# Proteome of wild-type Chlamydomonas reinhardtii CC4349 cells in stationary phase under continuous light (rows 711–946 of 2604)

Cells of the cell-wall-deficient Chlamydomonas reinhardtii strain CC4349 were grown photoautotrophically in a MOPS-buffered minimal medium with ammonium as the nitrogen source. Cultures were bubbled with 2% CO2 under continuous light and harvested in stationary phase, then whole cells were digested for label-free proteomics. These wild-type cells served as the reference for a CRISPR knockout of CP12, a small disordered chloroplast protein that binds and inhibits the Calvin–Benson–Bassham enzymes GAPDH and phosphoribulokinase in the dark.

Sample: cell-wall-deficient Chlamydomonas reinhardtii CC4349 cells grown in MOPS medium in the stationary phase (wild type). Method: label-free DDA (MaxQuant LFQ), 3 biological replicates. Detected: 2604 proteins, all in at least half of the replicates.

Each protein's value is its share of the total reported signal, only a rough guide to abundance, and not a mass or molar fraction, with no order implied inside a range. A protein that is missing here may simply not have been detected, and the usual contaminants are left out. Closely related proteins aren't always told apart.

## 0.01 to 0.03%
- CHLRE_01g014350v5, Glutaredoxin-dependent peroxiredoxin
- CHLRE_01g015600v5, TOG domain-containing protein
- CHLRE_01g021600v5, RNA helicase
- CHLRE_01g025250v5, riboflavin kinase
- CHLRE_01g026900v5, FAD-binding domain-containing protein
- CHLRE_01g029650v5, Vacuolar protein sorting-associated protein 35
- CHLRE_01g034000v5, Importin N-terminal domain-containing protein
- CHLRE_01g038850v5, Uncharacterized protein
- CHLRE_01g049900v5, Uncharacterized protein
- CHLRE_01g050850v5, Serine/threonine-protein phosphatase
- CHLRE_01g053000v5, Glycerol-3-phosphate dehydrogenase [NAD(+)]
- CHLRE_01g062172v5, Histone H2B
- CHLRE_02g077100v5, Glutamate--cysteine ligase
- CHLRE_02g078507v5, Uncharacterized protein
- CHLRE_02g079600v5, phenylalanine--tRNA ligase
- CHLRE_02g079800v5, Uncharacterized protein
- CHLRE_02g085900v5, Inositol-1-monophosphatase
- CHLRE_02g087950v5, methionine--tRNA ligase
- CHLRE_02g092350v5, Uncharacterized protein
- CHLRE_02g098250v5, DUF2470 domain-containing protein
- CHLRE_02g101950v5, RRM domain-containing protein
- CHLRE_02g117500v5, hexokinase
- CHLRE_02g118950v5, Small ribosomal subunit protein uS17c
- CHLRE_02g141100v5, Uncharacterized protein
- CHLRE_02g142352v5, Aminoacyl-transfer RNA synthetases class-II family profile domain-containing protein
- CHLRE_02g143000v5, Glycerol-3-phosphate acyltransferase, chloroplastic
- CHLRE_03g145727v5, tyrosine--tRNA ligase
- CHLRE_03g146167v5, Uncharacterized protein
- CHLRE_03g154550v5, Pyrroline-5-carboxylate reductase
- CHLRE_03g156050v5, Ribosome-recycling factor, chloroplastic
- CHLRE_03g156150v5, ATP-dependent RNA helicase
- CHLRE_03g156250v5, Ysc84 actin-binding domain-containing protein
- CHLRE_03g158800v5, S-formylglutathione hydrolase
- CHLRE_03g169850v5, cysteine--tRNA ligase
- CHLRE_03g169900v5, CR008 protein
- CHLRE_03g171950v5, phosphoenolpyruvate carboxylase
- CHLRE_03g172500v5, Ubiquinol oxidase
- CHLRE_03g177200v5, RRM domain-containing protein
- CHLRE_03g178450v5, Protein groES
- CHLRE_03g181300v5, 3-phosphoshikimate 1-carboxyvinyltransferase
- CHLRE_03g181500v5, 4-alpha-glucanotransferase
- CHLRE_03g182950v5, RNA helicase
- CHLRE_03g189300v5, Plastid lipid-associated protein/fibrillin conserved domain-containing protein
- CHLRE_03g190500v5, Glucosidase II subunit alpha
- CHLRE_03g193950v5, Ferredoxin-thioredoxin reductase catalytic chain, chloroplastic
- CHLRE_03g202950v5, Calmodulin
- CHLRE_03g208000v5, Single-stranded DNA binding protein Ssb-like OB fold domain-containing protein
- CHLRE_03g208050v5, 3-hydroxyacyl-[acyl-carrier-protein] dehydratase
- CHLRE_04g215850v5, Importin subunit alpha
- CHLRE_04g216600v5, AAA+ ATPase domain-containing protein
- CHLRE_04g218150v5, protein-serine/threonine phosphatase
- CHLRE_04g219950v5, RRM domain-containing protein
- CHLRE_05g240300v5, Uncharacterized protein
- CHLRE_05g242000v5, Mg-protoporphyrin IX chelatase
- CHLRE_05g242400v5, Uncharacterized protein
- CHLRE_05g243050v5, Thioredoxin domain-containing protein
- CHLRE_05g245158v5, ArsA/GET3 Anion-transporting ATPase-like domain-containing protein
- CHLRE_06g250800v5, WW domain-containing protein
- CHLRE_06g251400v5, Uncharacterized protein
- CHLRE_06g258800v5, Pherophorin domain-containing protein
- CHLRE_06g261800v5, Uncharacterized protein
- CHLRE_06g262100v5, glutathione-disulfide reductase
- CHLRE_06g262850v5, Uncharacterized protein
- CHLRE_06g268800v5, Uncharacterized protein
- CHLRE_06g269450v5, Eukaryotic translation initiation factor 3 subunit G
- CHLRE_06g275650v5, Uncharacterized protein
- CHLRE_06g278162v5, Pherophorin-C3 protein
- CHLRE_06g284550v5, NusG-like N-terminal domain-containing protein
- CHLRE_06g293582v5, Leucine--tRNA ligase
- CHLRE_06g295400v5, Mitochondrial carrier protein
- CHLRE_06g296600v5, Lumazine-binding domain-containing protein
- CHLRE_06g299650v5, ATP-dependent Clp protease proteolytic subunit
- CHLRE_06g300550v5, Uncharacterized protein
- CHLRE_06g304350v5, Uncharacterized protein
- CHLRE_06g306601v5, anthranilate synthase
- CHLRE_06g306850v5, RNA helicase
- CHLRE_06g308850v5, Uncharacterized protein
- CHLRE_06g310950v5, FAD dependent oxidoreductase domain-containing protein
- CHLRE_07g313700v5, glutamate--tRNA ligase
- CHLRE_07g314150v5, Zeta-carotene desaturase
- CHLRE_07g318450v5, Protein transport protein Sec61 subunit beta
- CHLRE_07g325500v5, magnesium chelatase
- CHLRE_07g326050v5, Kinesin motor domain-containing protein
- CHLRE_07g329700v5, AAA+ ATPase domain-containing protein
- CHLRE_07g331500v5, ATP-dependent Clp protease proteolytic subunit
- CHLRE_07g332450v5, Thiamine pyrimidine synthase
- CHLRE_07g339050v5, Uncharacterized protein
- CHLRE_07g339700v5, Uncharacterized protein
- CHLRE_07g352350v5, AAA+ ATPase domain-containing protein
- CHLRE_07g352800v5, tRNA ligase phosphodiesterase domain-containing protein
- CHLRE_07g352850v5, Uncharacterized protein
- CHLRE_07g356400v5, GMP phosphodiesterase delta subunit domain-containing protein
- CHLRE_07g356600v5, Bifunctional lysine-specific demethylase and histidyl-hydroxylase
- CHLRE_08g358540v5, YdbS-like PH domain-containing protein
- CHLRE_08g361850v5, Uncharacterized protein
- CHLRE_08g362900v5, PsbP C-terminal domain-containing protein
- CHLRE_08g366400v5, Ubiquitin receptor RAD23
- CHLRE_08g367600v5, Cysteine synthase
- CHLRE_08g370650v5, Glucosamine/galactosamine-6-phosphate isomerase domain-containing protein
- CHLRE_08g372800v5, Splicing factor 3B subunit 3
- CHLRE_08g376100v5, 3'(2'),5'-bisphosphate nucleotidase 1
- CHLRE_08g378050v5, Mitochondrial NADH:ubiquinone oxidoreductase 16 kDa subunit
- CHLRE_08g379200v5, Uncharacterized protein
- CHLRE_08g380201v5, Uncharacterized protein
- CHLRE_09g386200v5, RNA-editing substrate-binding complex 6 protein domain-containing protein
- CHLRE_09g387726v5, Aspartate aminotransferase
- CHLRE_09g388750v5, SAC domain-containing protein
- CHLRE_09g392692v5, Uncharacterized protein
- CHLRE_09g396326v5, GYF domain-containing protein
- CHLRE_09g396650v5, Phosphate acetyltransferase
- CHLRE_09g408200v5, Uncharacterized protein
- CHLRE_09g411200v5, Uncharacterized protein
- CHLRE_09g414050v5, RuvB-like helicase
- CHLRE_09g416800v5, Uncharacterized protein
- CHLRE_09g417150v5, Catalase
- CHLRE_10g418100v5, Proteasome subunit alpha type
- CHLRE_10g420700v5, Uncharacterized protein
- CHLRE_10g421700v5, Glycerol-3-phosphate dehydrogenase [NAD(+)]
- CHLRE_10g423300v5, Peptidase S9 prolyl oligopeptidase catalytic domain-containing protein
- CHLRE_10g424450v5, Uncharacterized protein
- CHLRE_10g428200v5, Uncharacterized protein
- CHLRE_10g428750v5, S1 motif domain-containing protein
- CHLRE_10g433950v5, Cyanobacterial aminoacyl-tRNA synthetase CAAD domain-containing protein
- CHLRE_10g434200v5, Uncharacterized protein
- CHLRE_10g441200v5, HTH La-type RNA-binding domain-containing protein
- CHLRE_10g442700v5, RuvB-like helicase
- CHLRE_10g444800v5, Uncharacterized protein
- CHLRE_10g447950v5, Uncharacterized protein
- CHLRE_10g449550v5, Glutaredoxin-dependent peroxiredoxin
- CHLRE_10g452350v5, Uncharacterized protein
- CHLRE_10g457700v5, Protein kinase domain-containing protein
- CHLRE_10g461250v5, Vesicle-fusing ATPase
- CHLRE_10g462250v5, RRM domain-containing protein
- CHLRE_11g467531v5, Flagellar associated protein
- CHLRE_11g467640v5, Uncharacterized protein
- CHLRE_11g479250v5, Uncharacterized protein
- CHLRE_12g486100v5, ATP-dependent Clp protease proteolytic subunit
- CHLRE_12g488850v5, Clathrin adaptor alpha/beta/gamma-adaptin appendage Ig-like subdomain domain-containing protein
- CHLRE_12g490000v5, S1 motif domain-containing protein
- CHLRE_12g500950v5, ATP-dependent Clp protease proteolytic subunit
- CHLRE_12g501050v5, Aldehyde dehydrogenase domain-containing protein
- CHLRE_12g503550v5, 2-C-methyl-D-erythritol 2,4-cyclodiphosphate synthase
- CHLRE_12g504200v5, Uncharacterized protein
- CHLRE_12g504550v5, Histone H2B
- CHLRE_12g511850v5, Protein kinase domain-containing protein
- CHLRE_12g513950v5, Uncharacterized protein
- CHLRE_12g516450v5, Uncharacterized protein
- CHLRE_12g517100v5, Chalcone-flavonone isomerase family protein
- CHLRE_12g519900v5, Mur ligase central domain-containing protein
- CHLRE_12g522550v5, Kinesin-like protein
- CHLRE_12g528700v5, Uncharacterized protein
- CHLRE_12g531550v5, Eukaryotic translation initiation factor 2 subunit beta
- CHLRE_12g531900v5, Flavodoxin-like domain-containing protein
- CHLRE_12g532100v5, Uncharacterized protein
- CHLRE_12g534700v5, peptidylprolyl isomerase
- CHLRE_12g537100v5, valine--tRNA ligase
- CHLRE_12g542850v5, Acireductone dioxygenase
- CHLRE_12g549852v5, Uncharacterized protein
- CHLRE_12g556250v5, Uncharacterized protein
- CHLRE_12g556600v5, NADP-dependent glyceraldehyde-3-phosphate dehydrogenase
- CHLRE_12g557600v5, adenylate kinase
- CHLRE_12g558100v5, Protein arginine N-methyltransferase domain-containing protein
- CHLRE_12g558600v5, Uncharacterized protein
- CHLRE_12g560900v5, Amine oxidase domain-containing protein
- CHLRE_13g562150v5, Obg-like ATPase 1
- CHLRE_13g571500v5, Uncharacterized protein
- CHLRE_13g572900v5, oligopeptidase A
- CHLRE_13g577900v5, Chromatin target of PRMT1 protein C-terminal domain-containing protein
- CHLRE_13g578451v5, leucine--tRNA ligase
- CHLRE_13g578750v5, dihydropyrimidine dehydrogenase (NADP(+))
- CHLRE_13g581400v5, ADP,ATP carrier protein
- CHLRE_13g581450v5, 26S proteasome regulatory subunit RPN7
- CHLRE_13g581650v5, Uncharacterized protein
- CHLRE_13g587050v5, Eukaryotic release factor 1
- CHLRE_13g602450v5, Uncharacterized protein
- CHLRE_14g608800v5, Chlorophyll b reductase
- CHLRE_14g615950v5, Elongation factor EF-3
- CHLRE_14g616600v5, G domain-containing protein
- CHLRE_14g621751v5, UTP-monosaccharide-1-phosphate uridylyltransferase
- CHLRE_14g623000v5, Uncharacterized protein
- CHLRE_14g625400v5, AAA+ ATPase domain-containing protein
- CHLRE_14g628100v5, RRM domain-containing protein
- CHLRE_14g631900v5, EndoU domain-containing protein
- CHLRE_15g635067v5, PBP domain-containing protein
- CHLRE_15g635650v5, SAP domain-containing protein
- CHLRE_15g636050v5, TPM domain-containing protein
- CHLRE_15g636800v5, Glutathione S-transferase
- CHLRE_15g639150v5, Mitochondrial proton/calcium exchanger protein
- CHLRE_16g650600v5, Tyrosine-protein kinase ephrin type A/B receptor-like domain-containing protein
- CHLRE_16g653350v5, UDP-3-O-acyl-N-acetylglucosamine deacetylase
- CHLRE_16g655150v5, Uncharacterized protein
- CHLRE_16g657350v5, Uncharacterized protein
- CHLRE_16g658650v5, Myosin heavy chain
- CHLRE_16g665364v5, Gliding motility related CaM kinase
- CHLRE_16g666050v5, Saccharopine dehydrogenase NADP binding domain-containing protein
- CHLRE_16g669550v5, cysteine-S-conjugate beta-lyase
- CHLRE_16g675850v5, Acyl-CoA dehydrogenase
- CHLRE_16g677450v5, glucose-6-phosphate 1-epimerase
- CHLRE_16g680700v5, Uncharacterized protein
- CHLRE_16g685573v5, Uncharacterized protein
- CHLRE_16g687300v5, Uncharacterized protein
- CHLRE_16g688550v5, Uncharacterized protein
- CHLRE_16g688850v5, Major facilitator superfamily (MFS) profile domain-containing protein
- CHLRE_16g689647v5, Argonaute-like protein
- CHLRE_16g691750v5, Uncharacterized protein
- CHLRE_17g708800v5, Glutathione synthetase
- CHLRE_17g715350v5, Arf-GAP domain-containing protein
- CHLRE_17g719900v5, CBM20 domain-containing protein
- CHLRE_17g724200v5, Lupus La protein
- CHLRE_17g724350v5, Proteasome subunit alpha type
- CHLRE_17g725350v5, Glucosidase 2 subunit beta
- CHLRE_17g726850v5, TROVE domain-containing protein
- CHLRE_17g727300v5, NADH:flavin oxidoreductase/NADH oxidase N-terminal domain-containing protein
- CHLRE_17g732300v5, Galactokinase
- CHLRE_17g734300v5, AIG1-type G domain-containing protein
- CHLRE_17g734400v5, Cullin family profile domain-containing protein
- CHLRE_17g734516v5, Uncharacterized protein
- CHLRE_17g734900v5, Carboxypeptidase
- CHLRE_17g737250v5, Elongation factor Tu, chloroplastic
- CHLRE_17g742300v5, glutathione transferase
- CHLRE_17g745697v5, Protein ENHANCED DISEASE RESISTANCE 2 C-terminal domain-containing protein
- CHLRE_19g750147v5, Uncharacterized protein
- Cre02.g076900.t1.1
- Cre02.g085450.t1.2
- Cre06.g252550.t1.1
- Cre07.g328900.t1.2
- Cre07.g330200.t1.2
- Cre09.g415850.t1.2
- Cre12.g507650.t2.1
- Cre16.g656400.t1.2
- Cre16.g680230.t1.1
- Cre16.g683050.t1.1
- Cre17.g734612.t1.1
- ERY2, Large ribosomal subunit protein uL22c
- SODA, Superoxide dismutase [Mn], mitochondrial
- TRXH, Thioredoxin H-type